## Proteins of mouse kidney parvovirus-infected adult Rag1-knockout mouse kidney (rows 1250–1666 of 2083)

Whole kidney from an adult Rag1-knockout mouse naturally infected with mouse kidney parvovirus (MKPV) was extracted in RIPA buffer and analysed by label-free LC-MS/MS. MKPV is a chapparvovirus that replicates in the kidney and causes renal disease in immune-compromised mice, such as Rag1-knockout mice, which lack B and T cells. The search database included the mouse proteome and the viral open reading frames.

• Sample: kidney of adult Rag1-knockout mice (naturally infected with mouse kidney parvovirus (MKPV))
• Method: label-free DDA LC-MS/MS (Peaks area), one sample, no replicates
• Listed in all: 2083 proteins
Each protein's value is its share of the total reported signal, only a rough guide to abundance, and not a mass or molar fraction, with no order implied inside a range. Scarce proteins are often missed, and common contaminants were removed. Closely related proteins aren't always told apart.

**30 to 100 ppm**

• 1300017J02Rik
• Aadac
• Abcb7
• Abcc2
• Abce1
• Acot4
• Acp1
• Acsl4
• Acsm1
• Acss2
• Actl6a
• Actr1b
• Acyp1
• Adsl
• Adss2
• Agk
• Agps
• Agxt2
• Ahsa1
• Aimp1
• Akr1b8
• Aldh1a2
• Aldoc
• Ankfy1
• Ano6
• Ap3b1
• Arcn1
• Arf5
• Arl1
• Arl6ip5
• Arpc1a
• Arsb
• Atl3
• Atp2b1
• Atp6v0c
• Bckdha
• Bsg
• C1qb
• Ca1
• Carhsp1
• Cbr2
• Ccar1
• Cd2ap
• Cdc42bpb
• Cenpv
• Cfl2
• Chd4
• Chmp2a
• Clta
• Cluh
• Cmpk2
• Cnn2
• Copg1
• Cops4
• Coro7
• Cox7c
• Cpne3
• Cpox
• Csnk2a1
• Ctsh
• Cyb5a
• Cyp2j5
• Cyp4b1
• Dad1
• Dbnl
• Dek
• Dhtkd1
• Dlg1
• Dnaja1
• Dnaja2
• Dnajb11
• Dync1i2
• Echdc3
• Eif3g
• Eif3h
• Eif3m
• Eif4a2
• Eps8l2
• Erap1
• Ergic1
• Esyt2
• Fam162a
• Farp1
• Fkbp2
• Fuca1
• Fxyd2
• Galk1
• Gcn1
• Gfus
• Glg1
• Gmds
• Gmps
• Gna13
• Gvin1
• H2-K1
• Hars1
• Hbq1a
• Hbq1b
• Hdgfl3
• Hdhd2
• Hmgb3
• Hnrnpul1
• Hsd17b12
• Hspa12a
• Hykk
• Ifi47
• Ilf3
• Impdh2
• Inhca
• Isoc2a
• Isyna1
• Jup
• Kras
• L3hypdh
• Lman1
• Lpcat3
• Mapk1
• Mat2b
• Mettl26
• Mprip
• Mtap
• Mtch1
• Mthfsl
• Mybbp1a
• Myef2
• Myo1d
• Napsa
• Naxd
• Nckap1
• Ndufa2
• Nid1
• Nipsnap3b
• Nop56
• Npepl1
• Nup93
• Pals2
• Pdhx
• Pgp
• Pip4k2a
• Plbd1
• Plin1
• Pmpca
• Ppid
• Ppm1a
• Ppp1ca
• Prkar2a
• Prkcd
• Psmb10
• Ptgr3
• Ptpa
• Ptrh2
• Purb
• Pygb
• Rab1a
• Rbbp4
• Rbm8a
• Rbm8a2
• Rdh14
• Rdh16
• Renbp
• Rock2
• Scamp2
• Scfd1
• Sec23a
• Sephs1
• Sept11
• Septin11
• Sf1
• Sf3a3
• Sf3b2
• Sh3gl1
• Slc22a2
• Slc22a6
• Slc47a1
• Slc5a12
• Smarcc2
• Smc1a
• Snx9
• Sod3
• Sorbs3
• Srp68
• Srrt
• Ssr1
• Stk24
• Stt3a
• Stt3b
• Sub1
• Tap2
• Tcea1
• Tfam
• Tfg
• Tgm2
• Tgtp1
• Tgtp2
• Timm44
• Tjp1
• Tjp2
• Tmem205
• Tmt1b
• Tor1aip1
• Tpr
• Tsfm
• Tsn
• Tsnax
• Ttr
• Ube2k
• Upf1
• Uroc1
• Usp14
• Wars1
• Yars
• Yars1
• Zmpste24

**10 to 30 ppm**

• A1bg
• Aacs
• Abhd16a
• Acad12
• Acp2
• Acsm5
• Adprh
• Aebp1
• Agpat3
• Akr1c19
• Akr1e1
• Akr1e2
• Aldh1l2
• Aldh3a1
• Alpl
• Ank3
• Aoc3
• Arpin
• Arrb1
• Asrgl1
• Atad1
• Atp1b3
• Atp6v1b1
• Atp6v1g1
• Atp6v1g3
• Bpgm
• C1qc
• Cab39
• Cars1
• Cd151
• Cdh1
• Ces1f
• Ces2e
• Chmp1b1
• Clpx
• Cmas
• Cnpy2
• Cobll1
• Crk
• Crym
• Ctsf
• Cutc
• Cyp2d22
• Cyp2d26
• Cyp2e1
• Dcn
• Ddah2
• Ddx19a
• Ddx19b
• Dhfr
• Diaph1
• Dnajc13
• Dnajc8
• Dysf
• Eif3j1
• Eif3j2
• Eif4g2
• Eif5b
• Emc1
• Emc2
• Esam
• Fahd2a
• Fam151a
• Fam98b
• Farsa
• Fermt3
• Fetub
• Fggy
• Flii
• Flot1
• Gas2
• Glb1l
• Glyctk
• Gm10093
• Gm20521
• Gmpr
• Gnai3
• Gps1
• Grpel1
• Gspt1
• Gyg
• Hip1r
• Hmox2
• Hnrnpa0
• Hnrnpdl
• Hnrnph2
• Hnrnpr
• Hsd11b2
• Ifi35
• Iigp1
• Ipo5
• Ist1
• Itgav
• Itgb2
• Kank2
• L2hgdh
• Lad1
• Lamp2
• Lipe
• Lmcd1
• Lrrc47
• Man2a1
• Map2k2
• Mapkapk2
• Mlec
• Mlycd
• Mpi
• Mpv17
• Mri1
• Mta2
• Mthfd1l
• Mtnd5
• Mtx1
• Myh13
• Myo18a
• Naa15
• Napa
• Ncln
• Ndufa5
• Ndufs6
• Necap2
• Nfu1
• Nme3
• Nmt1
• Nploc4
• Nsfl1c
• Nt5c2
• Nudc
• Oxsr1
• Pabpn1
• Papss1
• Pawr
• Pcbd2
• Pcna
• Pcna-ps2
• Pcyt1a
• Pdcd6
• Pgrmc1
• Phyh
• Pla2g4a
• Plvap
• Ppcs
• Ppl
• Ppp2r2a
• Ppt1
• Prrc1
• Psmb9
• Ptgis
• Ptpn11
• Ptpn6
• Rab18
• Rala
• Raly
• Rangap1
• Rbm3
• Rbp1
• Reep5
• Rer1
• Rhoa
• Rras2
• Rtn4ip1
• Saal1
• Scamp3
• Sec23b
• Sec24c
• Sec62
• Sephs2
• Septin5
• Serpina3n
• Serpinb6b
• Sfxn3
• Slc13a3
• Slc23a1
• Slc25a51
• Slc27a1
• Slc2a2
• Slc5a10
• Slk
• Snrpb2
• Snrpg
• Snx4
• Srp72
• Srrm1
• Srsf6
• Stx12
• Stxbp2
• Tbcb
• Thbs1
• Tmem256
• Tnfaip8
• Tnpo1
• Tns2
• Tpd52l2
• Trim25
• Tuba1a
• Twf2
• Ube2i
• Ufd1
• Ugt3a1
• Umps
• Usp7
• Vbp1
• Vcam1
• Xpo1